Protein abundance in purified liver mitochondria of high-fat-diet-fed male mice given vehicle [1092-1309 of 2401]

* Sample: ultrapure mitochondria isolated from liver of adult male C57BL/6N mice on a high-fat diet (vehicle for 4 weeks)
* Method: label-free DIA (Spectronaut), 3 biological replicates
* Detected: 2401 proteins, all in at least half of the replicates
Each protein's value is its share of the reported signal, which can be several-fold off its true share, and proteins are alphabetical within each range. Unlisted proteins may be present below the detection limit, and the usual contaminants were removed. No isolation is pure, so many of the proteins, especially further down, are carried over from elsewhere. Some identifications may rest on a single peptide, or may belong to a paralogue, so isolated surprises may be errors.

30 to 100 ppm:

| gene | accession | name |
| --- | --- | --- |
| 0610012G03Rik | A0A0J9YTR2 | RIKEN cDNA 0610012G03 gene |
| Actr2 | P61161 | Actin-related protein 2 |
| Actr3 | Q99JY9 | Actin-related protein 3 |
| Adck5 | E0CXW2 | Uncharacterized aarF domain-containing protein kinase 5 |
| Adh5 | P28474 | Alcohol dehydrogenase class-3 |
| Ahsg | P29699 | Alpha-2-HS-glycoprotein |
| Akr1c14 | Q91WT7 | 3-alpha-hydroxysteroid dehydrogenase type 1 |
| Alas1 | Q8VC19 | 5-aminolevulinate synthase, non-specific, mitochondrial |
| Alg5 | Q9DB25 | Dolichyl-phosphate beta-glucosyltransferase |
| Ap2m1 | P84091 | AP-2 complex subunit mu |
| Apoa4 | P06728 | Apolipoprotein A-IV |
| Apoc3 | P33622 | Apolipoprotein C-III |
| Arf4 | P61750 | ADP-ribosylation factor 4 |
| Armc10 | Q9D0L7 | Armadillo repeat-containing protein 10 |
| Arpc3 | Q9JM76 | Actin-related protein 2/3 complex subunit 3 |
| Arpc5l | Q9D898 | Actin-related protein 2/3 complex subunit 5-like protein |
| Aspdh | Q9DCQ2 | Aspartate dehydrogenase domain-containing protein |
| Atl3 | Q91YH5 | Atlastin-3 |
| Bco2 | Q99NF1 | Carotenoid-cleaving dioxygenase, mitochondrial |
| Bcs1l | Q9CZP5 | Mitochondrial chaperone BCS1 |
| Bnip3 | O55003 | BCL2/adenovirus E1B 19 kDa protein-interacting protein 3 |
| Bpnt1 | Q9Z0S1 | 3'(2'),5'-bisphosphate nucleotidase 1 |
| Bri3bp | Q8BXV2 | BRI3-binding protein |
| Ccs | Q9WU84 | Copper chaperone for superoxide dismutase |
| Cd68 | P31996 | Macrosialin |
| Cdipt | Q8VDP6 | CDP-diacylglycerol--inositol 3-phosphatidyltransferase |
| Ces2c | Q91WG0 | Acylcarnitine hydrolase |
| Chp1 | P61022 | Calcineurin B homologous protein 1 |
| Clcc1 | Q99LI2 | Chloride channel CLIC-like protein 1 |
| Clptm1 | Q8VBZ3 | Putative lipid scramblase CLPTM1 |
| Cltc | Q68FD5 | Clathrin heavy chain 1 |
| Clu | Q06890 | Clusterin |
| Comtd1 | Q8BIG7 | Catechol O-methyltransferase domain-containing protein 1 |
| Coq5 | Q9CXI0 | 2-methoxy-6-polyprenyl-1,4-benzoquinol methylase, mitochondrial |
| Cox16 | Q9CR63 | Cytochrome c oxidase assembly protein COX16 homolog, mitochondrial |
| Cox7a1 | P56392 | Cytochrome c oxidase subunit 7A1, mitochondrial |
| Cp | Q61147 | Ceruloplasmin |
| Creld1 | Q91XD7 | Protein disulfide isomerase Creld1 |
| Creld2 | Q9CYA0 | Protein disulfide isomerase Creld2 |
| Ctsl | P06797 | Procathepsin L |
| Cyp2b9 | P12790 | Cytochrome P450 2B9 |
| Cyp2c68 | K7N6C2 | Cytochrome P450, family 2, subfamily c, polypeptide 68 |
| Cyp4a10 | O88833 | Cytochrome P450 4A10 |
| Cyp4a14 | O35728 | Cytochrome P450 4A14 |
| Derl2 | Q8BNI4 | Derlin-2 |
| Dgat1 | Q9Z2A7 | Diacylglycerol O-acyltransferase 1 |
| Dguok | Q9QX60 | Deoxyguanosine kinase, mitochondrial |
| Dhcr7 | O88455 | 7-dehydrocholesterol reductase |
| Dhodh | O35435 | Dihydroorotate dehydrogenase (quinone), mitochondrial |
| Diablo | Q9JIQ3 | Diablo IAP-binding mitochondrial protein |
| Dnaja1 | P63037 | DnaJ homolog subfamily A member 1 |
| Dnaja2 | Q9QYJ0 | DnaJ homolog subfamily A member 2 |
| Dpm1 | O70152 | Dolichol-phosphate mannosyltransferase subunit 1 |
| Dpy19l1 | A6X919 | Protein C-mannosyl-transferase DPY19L1 |
| Ears2 | Q9CXJ1 | Nondiscriminating glutamyl-tRNA synthetase EARS2, mitochondrial |
| Eef1b | O70251 | Elongation factor 1-beta |
| Eef1d | P57776 | Elongation factor 1-delta |
| Eef1g | Q9D8N0 | Elongation factor 1-gamma |
| Egfr | Q01279 | Epidermal growth factor receptor |
| Ei24 | Q61070 | Etoposide-induced protein 2.4 |
| Ero1b | Q8R2E9 | ERO1-like protein beta |
| F2 | P19221 | Prothrombin |
| Fabp2 | P55050 | Fatty acid-binding protein, intestinal |
| Fads1 | Q920L1 | Acyl-CoA (8-3)-desaturase |
| Fads2 | Q9Z0R9 | Acyl-CoA 6-desaturase |
| Fbp1 | Q9QXD6 | Fructose-1,6-bisphosphatase 1 |
| Fdps | Q920E5 | Farnesyl pyrophosphate synthase |
| Fkbp3 | Q62446 | Peptidyl-prolyl cis-trans isomerase FKBP3 |
| Fn1 | A0A087WR50 | Fibronectin |
| Ftcd | Q91XD4 | Formimidoyltransferase-cyclodeaminase |
| G6pc1 | P35576 | Glucose-6-phosphatase catalytic subunit 1 |
| Gaa | P70699 | Lysosomal alpha-glucosidase |
| Gatb | Q99JT1 | Glutamyl-tRNA(Gln) amidotransferase subunit B, mitochondrial |
| Gba1 | P17439 | Lysosomal acid glucosylceramidase |
| Gnb2 | P62880 | Guanine nucleotide-binding protein G(I)/G(S)/G(T) subunit beta-2 |
| Gstt1 | Q64471 | Glutathione S-transferase theta-1 |
| Guf1 | Q8C3X4 | Translation factor Guf1, mitochondrial |
| Gusb | P12265 | Beta-glucuronidase |
| H2-K1 | P01901 | H-2 class I histocompatibility antigen, K-B alpha chain |
| Hacd2 | Q9D3B1 | Very-long-chain (3R)-3-hydroxyacyl-CoA dehydratase 2 |
| Hacd3 | Q8K2C9 | Very-long-chain (3R)-3-hydroxyacyl-CoA dehydratase 3 |
| Hars2 | Q99KK9 | Histidine--tRNA ligase, mitochondrial |
| Hax1 | O35387 | HCLS1-associated protein X-1 |
| Hccs | P53702 | Holocytochrome c-type synthase |
| Hexb | P20060 | Beta-hexosaminidase subunit beta |
| Hgsnat | Q3UDW8 | Heparan-alpha-glucosaminide N-acetyltransferase |
| Hnrnpk | P61979 | Heterogeneous nuclear ribonucleoprotein K |
| Hscb | Q8K3A0 | Iron-sulfur cluster co-chaperone protein HscB |
| Ifitm3 | Q9CQW9 | Interferon-induced transmembrane protein 3 |
| Igtp | Q9DCE9 | Immunity-related GTPase family M protein 3 |
| Inhca | Q9DBD0 | Inhibitor of carbonic anhydrase |
| Isg15 | Q64339 | Ubiquitin-like protein ISG15 |
| Isoc1 | Q91V64 | Isochorismatase domain-containing protein 1 |
| Kng1 | O08677 | Kininogen-1 |
| Kyat3 | Q71RI9 | Kynurenine--oxoglutarate transaminase 3 |
| Lamtor1 | Q9CQ22 | Ragulator complex protein LAMTOR1 |
| Lamtor5 | Q9D1L9 | Ragulator complex protein LAMTOR5 |
| Lcp1 | Q61233 | Plastin-2 |
| Letmd1 | Q924L1 | LETM1 domain-containing protein 1 |
| Lgals3bp | F6VRP8 | Galectin-3-binding protein |
| Lias | Q99M04 | Lipoyl synthase, mitochondrial |
| Lipt1 | Q8VCM4 | Lipoyl amidotransferase LIPT1, mitochondrial |
| Lrpap1 | P55302 | Alpha-2-macroglobulin receptor-associated protein |
| Marchf5 | Q3KNM2 | E3 ubiquitin-protein ligase MARCHF5 |
| Mbl1 | P39039 | Mannose-binding protein A |
| Mcu | Q3UMR5 | Calcium uniporter protein, mitochondrial |
| Mff | Q6PCP5 | Mitochondrial fission factor |
| Mfn1 | Q811U4 | Mitofusin-1 |
| Mrpl16 | Q99N93 | Large ribosomal subunit protein uL16m |
| Mrpl2 | Q9D773 | Large ribosomal subunit protein uL2m |
| Mrpl20 | Q9CQL4 | Large ribosomal subunit protein bL20m |
| Mrpl23 | O35972 | Large ribosomal subunit protein uL23m |
| Mrpl28 | Q9D1B9 | Large ribosomal subunit protein bL28m |
| Mrpl3 | Q99N95 | Large ribosomal subunit protein uL3m |
| Mrpl32 | Q9DCI9 | Large ribosomal subunit protein bL32m |
| Mrpl4 | Q9DCU6 | Large ribosomal subunit protein uL4m |
| Mrpl49 | Q9CQ40 | Large ribosomal subunit protein mL49 |
| Mrpl58 | Q8R035 | Large ribosomal subunit protein mL62 |
| Mrps12 | O35680 | Small ribosomal subunit protein uS12m |
| Mrps14 | Q9CR88 | Small ribosomal subunit protein uS14m |
| Mrps18a | Q99N85 | Large ribosomal subunit protein mL66 |
| Mrps18b | Q99N84 | Small ribosomal subunit protein mS40 |
| Mrps24 | Q9CQV5 | Small ribosomal subunit protein uS3m |
| Mrps33 | Q9D2R8 | Small ribosomal subunit protein mS33 |
| Mrps35 | Q8BJZ4 | Small ribosomal subunit protein mS35 |
| Mrps9 | Q9D7N3 | Small ribosomal subunit protein uS9m |
| Msrb2 | Q78J03 | Methionine-R-sulfoxide reductase B2, mitochondrial |
| Mtfr1l | Q9CWE0 | Mitochondrial fission regulator 1-like |
| Mtif2 | Q91YJ5 | Translation initiation factor IF-2, mitochondrial |
| Mtnd5 | P03921 | NADH-ubiquinone oxidoreductase chain 5 |
| Mtres1 | Q9CQF4 | Mitochondrial transcription rescue factor 1 |
| Mydgf | Q9CPT4 | Myeloid-derived growth factor |
| Myh1 | Q5SX40 | Myosin-1 |
| Nars2 | Q8BGV0 | Asparaginyl-tRNA synthetase |
| Ndufaf3 | Q9JKL4 | NADH dehydrogenase [ubiquinone] 1 alpha subcomplex assembly factor 3 |
| Nln | Q91YP2 | Neurolysin, mitochondrial |
| Nme3 | Q9WV85 | Nucleoside diphosphate kinase 3 |
| Npc1 | O35604 | NPC intracellular cholesterol transporter 1 |
| Nubpl | Q9CWD8 | Iron-sulfur cluster transfer protein NUBPL |
| Paics | Q9DCL9 | Bifunctional phosphoribosylaminoimidazole carboxylase/phosphoribosylaminoimidazole succinocarboxamide synthetase |
| Parl | Q5XJY4 | Presenilin-associated rhomboid-like protein, mitochondrial |
| Pcbd1 | P61458 | Pterin-4-alpha-carbinolamine dehydratase |
| Pcyt2 | Q922E4 | Ethanolamine-phosphate cytidylyltransferase |
| Pdp2 | Q504M2 | [Pyruvate dehydrogenase [acetyl-transferring]]-phosphatase 2, mitochondrial |
| Pet117 | P0DJF2 | Protein PET117 homolog, mitochondrial |
| Pex10 | B1AUE5 | Peroxisome biogenesis factor 10 |
| Pfn1 | P62962 | Profilin-1 |
| Pgk1 | P09411 | Phosphoglycerate kinase 1 |
| Pigr | O70570 | Polymeric immunoglobulin receptor |
| Plbd1 | Q8VCI0 | Phospholipase B-like 1 |
| Plbd2 | Q3TCN2 | Putative phospholipase B-like 2 |
| Pld4 | Q8BG07 | 5'-3' exonuclease PLD4 |
| Pnkd | Q69ZP3 | Probable thioesterase PNKD |
| Pon2 | Q62086 | Serum paraoxonase/arylesterase 2 |
| Prdx2 | Q61171 | Peroxiredoxin-2 |
| Psma5 | Q9Z2U1 | Proteasome subunit alpha type-5 |
| Pxdn | Q3UQ28 | Peroxidasin homolog |
| Pygl | Q9ET01 | Glycogen phosphorylase, liver form |
| Pyurf | Q9D1C3 | Protein preY, mitochondrial |
| Rab6a | P35279 | Ras-related protein Rab-6A |
| Rdh11 | Q9QYF1 | Retinol dehydrogenase 11 |
| Rdh14 | Q9ERI6 | Retinol dehydrogenase 14 |
| Rdh16f2 | Q8K3M1 | Cis-retinol/3alpha hydroxysterol short-chain dehydrogenase-like protein |
| Rer1 | Q9CQU3 | Protein RER1 |
| Rhot2 | Q8JZN7 | Mitochondrial Rho GTPase 2 |
| Rmnd1 | Q8CI78 | Required for meiotic nuclear division protein 1 homolog |
| Rnaset2a/Rnaset2b | C0HKG5 | Ribonuclease T2-A |
| Romo1 | P60603 | Reactive oxygen species modulator 1 |
| Rps13 | P62301 | Small ribosomal subunit protein uS15 |
| Rps19 | Q9CZX8 | Small ribosomal subunit protein eS19 |
| Rps20 | P60867 | Small ribosomal subunit protein uS10 |
| Rps28 | P62858 | Small ribosomal subunit protein eS28 |
| Rps3a | P97351 | Small ribosomal subunit protein eS1 |
| Rps6 | P62754 | Small ribosomal subunit protein eS6 |
| Rps9 | Q6ZWN5 | Small ribosomal subunit protein uS4 |
| Rpusd3 | Q14AI6 | Mitochondrial mRNA pseudouridine synthase Rpusd3 |
| Sars2 | Q9JJL8 | Serine--tRNA ligase, mitochondrial |
| Sco2 | Q8VCL2 | Protein SCO2 homolog, mitochondrial |
| Scpep1 | Q920A5 | Retinoid-inducible serine carboxypeptidase |
| Sdhaf1 | Q3U276 | Succinate dehydrogenase assembly factor 1, mitochondrial |
| Sdhaf2 | Q8C6I2 | Succinate dehydrogenase assembly factor 2, mitochondrial |
| Sds | Q8VBT2 | L-serine dehydratase/L-threonine deaminase |
| Selenof | Q9ERR7 | Selenoprotein F |
| Sephs2 | P97364 | Selenide, water dikinase 2 |
| Serpina1e | Q00898 | Alpha-1-antitrypsin 1-5 |
| Sgpl1 | Q8R0X7 | Sphingosine-1-phosphate lyase 1 |
| Slc25a25 | A2ASZ8 | Mitochondrial adenyl nucleotide antiporter SLC25A25 |
| Slc67a1 | Q78KK3 | Solute carrier family 22 member 18 |
| Stard10 | Q9JMD3 | START domain-containing protein 10 |
| Sult1a1 | P52840 | Sulfotransferase 1A1 |
| Tapbp | Q9R233 | Tapasin |
| Timm22 | Q9CQ85 | Mitochondrial import inner membrane translocase subunit Tim22 |
| Timm23 | Q9WTQ8 | Mitochondrial import inner membrane translocase subunit Tim23 |
| Timm29 | Q8BGX2 | Mitochondrial import inner membrane translocase subunit Tim29 |
| Tkfc | Q8VC30 | Triokinase/FMN cyclase |
| Tln1 | P26039 | Talin-1 |
| Tm7sf2 | Q71KT5 | Delta(14)-sterol reductase TM7SF2 |
| Tm9sf3 | Q9ET30 | Transmembrane 9 superfamily member 3 |
| Tmed2 | Q9R0Q3 | Transmembrane emp24 domain-containing protein 2 |
| Tmem186 | Q9CR76 | Transmembrane protein 186 |
| Tmlhe | Q91ZE0 | Trimethyllysine dioxygenase, mitochondrial |
| Tor1aip2 | Q8BYU6 | Torsin-1A-interacting protein 2 |
| Tpx2 | A2APB8 | Targeting protein for Xklp2 |
| Trmu | Q9DAT5 | Mitochondrial tRNA-specific 2-thiouridylase 1 |
| Ttpa | Q8BWP5 | Alpha-tocopherol transfer protein |
| Tuba1b/Tuba1a | P05213 | Tubulin alpha-1B chain |
| Tuba4a | P68368 | Tubulin alpha-4A chain |
| Tubb4b | P68372 | Tubulin beta-4B chain |
| Ubxn4 | A0A0R4J078 | UBX domain-containing protein 4 |
| Ufm1 | P61961 | Ubiquitin-fold modifier 1 |
| Ugt1a5 | B2RT14 | UDP-glucuronosyltransferase |
| Uqcc2 | Q9CQY6 | Ubiquinol-cytochrome c reductase complex assembly factor 2 |
| Uqcc6 | Q8BTC1 | Ubiquinol-cytochrome c reductase complex assembly factor 6 |
| Uroc1 | Q8VC12 | Urocanate hydratase |
| Vnn1 | Q9Z0K8 | Pantetheinase |
| Yipf4 | Q8C407 | Protein YIPF4 |
| Yipf5 | Q9EQQ2 | Protein YIPF5 |
| Zmpste24 | Q80W54 | CAAX prenyl protease 1 homolog |